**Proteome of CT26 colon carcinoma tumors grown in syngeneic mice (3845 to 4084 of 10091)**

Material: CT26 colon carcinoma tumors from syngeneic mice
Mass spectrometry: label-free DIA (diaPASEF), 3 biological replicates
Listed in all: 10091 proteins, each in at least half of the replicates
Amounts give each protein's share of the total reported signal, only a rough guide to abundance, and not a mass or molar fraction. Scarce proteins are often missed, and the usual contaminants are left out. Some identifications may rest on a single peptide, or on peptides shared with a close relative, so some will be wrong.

Yrdc | 25 ppm
Tmprss6 | 25 ppm
Ap1s2 | 25 ppm
Asap1 | 25 ppm
Pdia5 | 25 ppm
Wdr55 | 25 ppm
Ecsit | 25 ppm
Degs1 | 25 ppm
Piezo1 | 25 ppm
Mrpl10 | 25 ppm
Ube2r2 | 25 ppm
Nsmce3 | 25 ppm
Mia2 | 25 ppm
Tfam | 25 ppm
Ikbip | 25 ppm
Camk1 | 25 ppm
Tbrg1 | 25 ppm
Ppp2r5c | 25 ppm
Slc22a16 | 25 ppm, detected in 2 of 3
Syvn1 | 25 ppm
Ceacam1 | 25 ppm
Bst1 | 25 ppm
Spout1 | 25 ppm
Sgpp1 | 25 ppm
Phf11 | 25 ppm
Gabarapl2 | 25 ppm
Hsbp1 | 25 ppm
Pald1 | 25 ppm
Spg7 | 25 ppm
Zyx | 25 ppm
Ston1 | 25 ppm
Ctr9 | 25 ppm
Alg1 | 25 ppm
Arl6ip6 | 25 ppm
Pop4 | 25 ppm
Pik3c2a | 25 ppm
Pign | 25 ppm
Nol9 | 25 ppm
Tagln | 25 ppm
Setd3 | 25 ppm
Cog5 | 25 ppm
Pglyrp1 | 25 ppm
Ttc27 | 25 ppm
Virma | 25 ppm
Myo5b | 25 ppm
Polr1f | 25 ppm
Ddx52 | 25 ppm
P3h1 | 25 ppm
Pex16 | 25 ppm
Naa20 | 25 ppm
Dhrs13 | 25 ppm
Ppfibp2 | 25 ppm
Mfap1a/Mfap1b | 25 ppm
Htt | 25 ppm
Cul7 | 25 ppm
Nit1 | 25 ppm
Lkaaear1 | 25 ppm
Akt1s1 | 25 ppm
Oasl2 | 25 ppm
Otud7a | 25 ppm
Sap30bp | 25 ppm
Slc12a7 | 25 ppm
Psmf1 | 25 ppm
Serpinb11 | 25 ppm
Cbr2 | 25 ppm
Ddx51 | 25 ppm
Lpar1 | 25 ppm
Mt1 | 25 ppm
Rpp25l | 24 ppm
Eps8l2 | 24 ppm
Kif20a | 24 ppm
Commd4 | 24 ppm
Pik3r4 | 24 ppm
Mmab | 24 ppm
Hdac2 | 24 ppm
Plcd1 | 24 ppm
Med14 | 24 ppm
Slc39a1 | 24 ppm
Sec24a | 24 ppm
Xrcc1 | 24 ppm
Man1a1 | 24 ppm
Myo1f | 24 ppm
Gbe1 | 24 ppm
Rragc | 24 ppm
Ube2j1 | 24 ppm
Agpat3 | 24 ppm
Tom1 | 24 ppm
Stx6 | 24 ppm
Slc38a2 | 24 ppm
Zc3h14 | 24 ppm
Timm21 | 24 ppm
Smad4 | 24 ppm
Ctu2 | 24 ppm
Dnaaf5 | 24 ppm
Afm | 24 ppm
Ate1 | 24 ppm
Gsk3a | 24 ppm
Ncf4 | 24 ppm
Sdcbp | 24 ppm
Fpr2 | 24 ppm
Dst | 24 ppm
Tubb3 | 24 ppm
Med1 | 24 ppm
Ly9 | 24 ppm
Lrrc8d | 24 ppm
Lrch2 | 24 ppm
Ctdsp1 | 24 ppm
Fam234a | 24 ppm
Appl2 | 24 ppm
Scarb1 | 24 ppm
Rfc1 | 24 ppm
Vti1a | 24 ppm
Afg2a | 24 ppm
Trio | 24 ppm
Ltbp4 | 24 ppm
Coa7 | 24 ppm
Lrch3 | 24 ppm
Cdk14 | 24 ppm
Slc30a5 | 24 ppm
Setd7 | 24 ppm
Slc35e1 | 24 ppm
Pole3 | 24 ppm
Dus3l | 24 ppm
Usp15 | 24 ppm
Gmfg | 24 ppm
Fbln5 | 24 ppm
Zdhhc6 | 24 ppm
Rb1cc1 | 24 ppm
Mrps10 | 24 ppm
Ccr1 | 24 ppm
Cnot3 | 24 ppm
Exoc6b | 24 ppm
Git1 | 24 ppm
Tmem41b | 24 ppm
Mapkapk2 | 24 ppm
Wdr4 | 24 ppm
Exoc8 | 24 ppm
Fkbp7 | 24 ppm
Ddx10 | 24 ppm
Bicd1 | 24 ppm
Rtf1 | 24 ppm
Cthrc1 | 24 ppm, detected in 2 of 3
Sft2d2 | 24 ppm
Neto1 | 24 ppm
Rbm4 | 24 ppm
Amdhd2 | 24 ppm
Akt1 | 24 ppm
Alkbh3 | 24 ppm
Ext2 | 24 ppm
Cdc7 | 24 ppm
Rbm27 | 24 ppm
Exog | 24 ppm
Tmem115 | 24 ppm
Rwdd1 | 23 ppm
Ccna2 | 23 ppm
Vps13a | 23 ppm
Tbc1d1 | 23 ppm
Spats2 | 23 ppm
Prune2 | 23 ppm
Ece1 | 23 ppm
Myrf | 23 ppm
Uck2 | 23 ppm
Aifm2 | 23 ppm
Cdk2ap1/Cdk2ap2 | 23 ppm
Adnp | 23 ppm
Pecam1 | 23 ppm
Prpf39 | 23 ppm
Ccdc6 | 23 ppm
Wapl | 23 ppm
Kcnn4 | 23 ppm
Sord | 23 ppm
Ints2 | 23 ppm
Dlgap4 | 23 ppm
Pip4k2a | 23 ppm
Nedd8 | 23 ppm
Poglut1 | 23 ppm
Scd1 | 23 ppm
Ogfr | 23 ppm
Polg | 23 ppm
Agfg1 | 23 ppm
Ctdnep1 | 23 ppm
Wtap | 23 ppm
Hcfc2 | 23 ppm
Pol | 23 ppm
Wdr44 | 23 ppm
Golph3 | 23 ppm
Dok1 | 23 ppm
Wls | 23 ppm
Dmd | 23 ppm
Mmp9 | 23 ppm
Abitram | 23 ppm
Vps39 | 23 ppm
Irf2bpl | 23 ppm
Cemip2 | 23 ppm
Gtf2a1 | 23 ppm
Jmjd6 | 23 ppm
Tmsb10 | 23 ppm
Med20 | 23 ppm
Sltm | 23 ppm
Src | 23 ppm
Marchf5 | 23 ppm
Mcpt4 | 23 ppm
Qsox2 | 23 ppm
Znhit3 | 23 ppm
Znf622 | 23 ppm
Mttp | 23 ppm
Tmem192 | 23 ppm
Rbms2 | 23 ppm
Rab9b | 23 ppm
Impa2 | 23 ppm
Pgap1 | 23 ppm
Rwdd4 | 23 ppm
Keap1 | 23 ppm
Apeh | 23 ppm
Fdft1 | 23 ppm
Nhej1 | 23 ppm
Osbpl5 | 23 ppm
Klc4 | 23 ppm
Gng2 | 23 ppm
Crls1 | 23 ppm
Pih1d1 | 23 ppm
Ifih1 | 23 ppm
Rcc1l | 23 ppm
Zdhhc21 | 23 ppm
Ints5 | 23 ppm
Icam2 | 23 ppm
Cpped1 | 23 ppm
Sp1 | 23 ppm
Eng | 23 ppm
Slc2a3 | 23 ppm
Mettl13 | 23 ppm
Ppm1l | 23 ppm
Ncf1 | 23 ppm
Trps1 | 23 ppm
Sppl2a | 23 ppm
D2hgdh | 23 ppm
Golph3l | 23 ppm
Celf2 | 23 ppm
Top1mt | 23 ppm
Rpp38 | 23 ppm